## HUWE1 interaction partners immunoprecipitated from human HCT116 cells with a wild-type HUWE1 knock-in

HUWE1 is a HECT-domain E3 ubiquitin ligase whose catalytic cysteine transfers ubiquitin to substrates. In this HCT116 colorectal carcinoma clone, the end of the endogenous HUWE1 gene was rewritten by CRISPR-mediated repair to keep the wild-type cysteine, with a resistance marker attached, serving as the control for a matched catalytically dead knock-in. Endogenous HUWE1 was immunoprecipitated and compared with a non-specific IgG pull-down from the same cells.

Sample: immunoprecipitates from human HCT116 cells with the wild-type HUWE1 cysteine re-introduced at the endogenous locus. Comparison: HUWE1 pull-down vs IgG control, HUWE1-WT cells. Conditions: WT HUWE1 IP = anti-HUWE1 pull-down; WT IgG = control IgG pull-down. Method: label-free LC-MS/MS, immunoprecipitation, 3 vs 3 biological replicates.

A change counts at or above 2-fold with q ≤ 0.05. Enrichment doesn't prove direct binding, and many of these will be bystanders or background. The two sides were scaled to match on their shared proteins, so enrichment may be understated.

Of 378 proteins tested, 110 were enriched.

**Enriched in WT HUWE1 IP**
• DLST (Dihydrolipoyllysine-residue succinyltransferase component of 2-oxoglutarate dehydrogenase complex, mitochondrial) [P36957] | 160x, 3/3 agree, q=7e-14
• VCP (Transitional endoplasmic reticulum ATPase) [P55072] | 10x, 3/3 agree, q=1e-08
• XRCC5 (X-ray repair cross-complementing protein 5) [P13010] | 6x, 3/3 agree, q=1e-06
• G6PD (Glucose-6-phosphate 1-dehydrogenase) [P11413] | 5.8x, 3/3 agree, q=9e-08
• FKBP4 (Peptidyl-prolyl cis-trans isomerase FKBP4) [Q02790] | 5.4x, 3/3 agree, q=9e-08
• EZR (Ezrin) [P15311] | 4x, 3/3 agree, q=1e-07
• ANXA1 (Annexin A1) [P04083] | 3.2x, 3/3 agree, q=1e-06
• RPN1 (Dolichyl-diphosphooligosaccharide--protein glycosyltransferase subunit 1) [P04843] | 3.1x, 3/3 agree, q=4e-08
• ANXA3 (Annexin A3) [P12429] | 3x, 3/3 agree, q=5e-06
• SERBP1 (SERPINE1 mRNA-binding protein 1) [Q8NC51] | 2.8x, 3/3 agree, q=1e-06
• GANAB (Neutral alpha-glucosidase AB) [Q14697] | 2.8x, 3/3 agree, q=0.0001
• SFN (14-3-3 protein sigma) [P31947] | 2.8x, 3/3 agree, q=4e-08
• HSP90AA1 (Heat shock protein HSP 90-alpha) [P07900] | 2.7x, 3/3 agree, q=6e-09
• FABP5 (Fatty acid-binding protein 5) [Q01469] | 2.7x, 3/3 agree, q=6e-06
• EEF2 (Elongation factor 2) [P13639] | 2.6x, 3/3 agree, q=6e-09
• PA2G4 (Proliferation-associated protein 2G4) [Q9UQ80] | 2.4x, 3/3 agree, q=1e-06
• PSMD2 (26S proteasome non-ATPase regulatory subunit 2) [Q13200] | 2.4x, 3/3 agree, q=5e-06
• PCNA (Proliferating cell nuclear antigen) [P12004] | 2.3x, 3/3 agree, q=3e-05
• RPS3 (Small ribosomal subunit protein uS3) [P23396] | 2.1x, 3/3 agree, q=2e-08
• P4HB (Protein disulfide-isomerase) [P07237] | 2.1x, 3/3 agree, q=3e-08
• HSP90AB1 (Heat shock protein HSP 90-beta) [P08238] | 2.1x, 3/3 agree, q=3e-08
• DDX39B (Spliceosome RNA helicase DDX39B) [Q13838] | 2.1x, 3/3 agree, q=9e-05
• HSP90B1 (Endoplasmin) [P14625] | 2.1x, 3/3 agree, q=1e-05
• TPI1 (Triosephosphate isomerase) [P60174] | 2x, 3/3 agree, q=4e-08
• SHMT2 (Serine hydroxymethyltransferase, mitochondrial) [P34897] | 2x, 3/3 agree, q=9e-06

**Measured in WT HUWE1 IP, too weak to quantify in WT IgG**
• HUWE1 (E3 ubiquitin-protein ligase HUWE1) [Q7Z6Z7] | 3/3 replicates
• OGDH (2-oxoglutarate dehydrogenase complex component E1) [Q02218] | 3/3 replicates
• DLD (Dihydrolipoyl dehydrogenase, mitochondrial) [P09622] | 3/3 replicates
• TUBG1/TUBG2 (Tubulin gamma-1 chain) [P23258] | 3/3 replicates
• DBT (Lipoamide acyltransferase component of branched-chain alpha-keto acid dehydrogenase complex, mitochondrial) [P11182] | 3/3 replicates
• TUBGCP2 (Gamma-tubulin complex component 2) [Q9BSJ2] | 3/3 replicates
• RNF213 (E3 ubiquitin-protein ligase RNF213) [Q63HN8] | 3/3 replicates
• TUBGCP3 (Gamma-tubulin complex component 3) [Q96CW5] | 3/3 replicates
• WRNIP1 (ATPase WRNIP1) [Q96S55] | 3/3 replicates
• PCYT2 (Ethanolamine-phosphate cytidylyltransferase) [Q99447] | 3/3 replicates
• WDR37 (WD repeat-containing protein 37) [Q9Y2I8] | 3/3 replicates
• PDHA1 (Pyruvate dehydrogenase E1 component subunit alpha, somatic form, mitochondrial) [P08559] | 3/3 replicates
• DSP (Desmoplakin) [P15924] | 3/3 replicates
• TUBGCP4 (Gamma-tubulin complex component 4) [Q9UGJ1] | 3/3 replicates
• ACTN4 (Alpha-actinin-4) [O43707] | 3/3 replicates
• PDHB (Pyruvate dehydrogenase E1 component subunit beta, mitochondrial) [P11177] | 3/3 replicates
• SPAG9 (C-Jun-amino-terminal kinase-interacting protein 4) [O60271] | 3/3 replicates
• KGD4 (Alpha-ketoglutarate dehydrogenase component 4) [P82909] | 3/3 replicates
• TLE1/TLE4 (Transducin-like enhancer protein 1) [Q04724] | 3/3 replicates
• KPNB1 (Importin subunit beta-1) [Q14974] | 3/3 replicates
• FLNA (Filamin-A) [P21333] | 3/3 replicates
• TFRC (Transferrin receptor protein 1) [P02786] | 3/3 replicates
• PDHX (Pyruvate dehydrogenase protein X component, mitochondrial) [O00330] | 3/3 replicates
• PFKP (ATP-dependent 6-phosphofructokinase, platelet type) [Q01813] | 3/3 replicates
• G3BP1 (Ras GTPase-activating protein-binding protein 1) [Q13283] | 3/3 replicates
• CNN2 (Calponin-2) [Q99439] | 3/3 replicates
• LGALS7 (Galectin-7) [P47929] | 3/3 replicates
• CANX (Calnexin) [P27824] | 3/3 replicates
• POLDIP2 (Polymerase delta-interacting protein 2) [Q9Y2S7] | 3/3 replicates
• TUBGCP6 (Gamma-tubulin complex component 6) [Q96RT7] | 3/3 replicates
• RPL21 (Large ribosomal subunit protein eL21) [P46778] | 3/3 replicates
• PGAM1 (Phosphoglycerate mutase 1) [P18669] | 3/3 replicates
• TXN (Thioredoxin) [P10599] | 3/3 replicates
• KHSRP (Far upstream element-binding protein 2) [Q92945] | 3/3 replicates
• MAT2A (S-adenosylmethionine synthase isoform type-2) [P31153] | 3/3 replicates
• ATIC (Bifunctional purine biosynthesis protein ATIC) [P31939] | 3/3 replicates
• BUB3 (Mitotic checkpoint protein BUB3) [O43684] | 3/3 replicates
• CTSD (Cathepsin D) [P07339] | 3/3 replicates
• ARF1/ARF3 (ADP-ribosylation factor 1) [P84077] | 3/3 replicates
• TUBA1C (Tubulin alpha-1C chain) [Q9BQE3] | 3/3 replicates
• GDI2 (Rab GDP dissociation inhibitor beta) [P50395] | 3/3 replicates
• UBA1 (Ubiquitin-like modifier-activating enzyme 1) [P22314] | 3/3 replicates
• EIF5A/EIF5A2/EIF5AL1 (Eukaryotic translation initiation factor 5A-1) [P63241] | 3/3 replicates
• MZT2B (Mitotic-spindle organizing protein 2B) [Q6NZ67] | 3/3 replicates
• ARHGDIA (Rho GDP-dissociation inhibitor 1) [P52565] | 3/3 replicates
• PGD (6-phosphogluconate dehydrogenase, decarboxylating) [P52209] | 3/3 replicates
• CSE1L (Exportin-2) [P55060] | 3/3 replicates
• DNAJA1 (DnaJ homolog subfamily A member 1) [P31689] | 3/3 replicates
• ASMTL (Probable bifunctional dTTP/UTP pyrophosphatase/methyltransferase protein) [O95671] | 3/3 replicates
• JUP (Junction plakoglobin) [P14923] | 3/3 replicates
• GLUL (Glutamine synthetase) [P15104] | 3/3 replicates
• RPL31 (Large ribosomal subunit protein eL31) [P62899] | 3/3 replicates
• NACA (Nascent polypeptide-associated complex subunit alpha) [Q13765] | 3/3 replicates
• TRAP1 (Heat shock protein 75 kDa, mitochondrial) [Q12931] | 3/3 replicates
• HSPA4 (Heat shock 70 kDa protein 4) [P34932] | 3/3 replicates
• SFPQ (Splicing factor, proline- and glutamine-rich) [P23246] | 3/3 replicates
• TXNDC5 (Thioredoxin domain-containing protein 5) [Q8NBS9] | 3/3 replicates
• TUBGCP5 (Gamma-tubulin complex component 5) [Q96RT8] | 3/3 replicates
• DDX21 (Nucleolar RNA helicase 2) [Q9NR30] | 3/3 replicates
• TRIM28 (Transcription intermediary factor 1-beta) [Q13263] | 3/3 replicates
• WDR1 (WD repeat-containing protein 1) [O75083] | 3/3 replicates
• MDH1 (Malate dehydrogenase, cytoplasmic) [P40925] | 3/3 replicates
• CS (Citrate synthase, mitochondrial) [O75390] | 3/3 replicates
• PPIB (Peptidyl-prolyl cis-trans isomerase B) [P23284] | 3/3 replicates
• WDR82 (WD repeat-containing protein 82) [Q6UXN9] | 3/3 replicates
• PSMA7/PSMA8 (Proteasome subunit alpha type-7) [O14818] | 3/3 replicates
• ALDH1A3 (Retinaldehyde dehydrogenase 3) [P47895] | 3/3 replicates
• RPL36 (Large ribosomal subunit protein eL36) [Q9Y3U8] | 3/3 replicates
• RAD23B (UV excision repair protein RAD23 homolog B) [P54727] | 3/3 replicates
• YARS1 (Tyrosine--tRNA ligase, cytoplasmic) [P54577] | 3/3 replicates
• IPO5 (Importin-5) [O00410] | 3/3 replicates
• QARS1 (Glutamine--tRNA ligase) [P47897] | 3/3 replicates
• OGFR (Opioid growth factor receptor) [Q9NZT2] | 3/3 replicates
• EIF3A (Eukaryotic translation initiation factor 3 subunit A) [Q14152] | 3/3 replicates
• GSR (Glutathione reductase, mitochondrial) [P00390] | 3/3 replicates
• YWHAQ (14-3-3 protein theta) [P27348] | 3/3 replicates
• BSG (Basigin) [P35613] | 3/3 replicates
• S100P (Protein S100-P) [P25815] | 3/3 replicates
• GART (Trifunctional purine biosynthetic protein adenosine-3) [P22102] | 3/3 replicates
• LRRC59 (Leucine-rich repeat-containing protein 59) [Q96AG4] | 3/3 replicates
• S100A11 (Protein S100-A11) [P31949] | 3/3 replicates
• MTAP (S-methyl-5'-thioadenosine phosphorylase) [Q13126] | 3/3 replicates
• SRSF1 (Serine/arginine-rich splicing factor 1) [Q07955] | 3/3 replicates
• GLUD1/GLUD2 (Glutamate dehydrogenase 1, mitochondrial) [P00367] | 3/3 replicates
• ARG1 (Arginase-1) [P05089] | 3/3 replicates

DLST is the most strongly enriched protein, and its partners OGDH and DLD, along with DBT, were detected only in the HUWE1 pull-down, pointing to binding of the 2-oxoglutarate dehydrogenase complex. The gamma-tubulin ring components and WRNIP1 were also found only with HUWE1, and the ubiquitin-segregase VCP is markedly enriched. Chaperones, ribosomal proteins and other abundant cytoplasmic proteins with small enrichment may include nonspecific binders.